## mitochondrial fission regulator 1-like (MTFR1L), Equus caballus

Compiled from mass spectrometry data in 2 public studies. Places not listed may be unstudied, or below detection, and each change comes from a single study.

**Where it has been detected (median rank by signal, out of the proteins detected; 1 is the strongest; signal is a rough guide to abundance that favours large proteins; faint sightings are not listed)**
- left ventricle  rank 1700 of 4500 (1 study)
- right ventricle  rank 2000 of 4600 (1 study)
- left atrium  rank 1800 of 3500 (2 studies, 1600 to 2000)
- right atrium  rank 2400 of 4800 (1 study)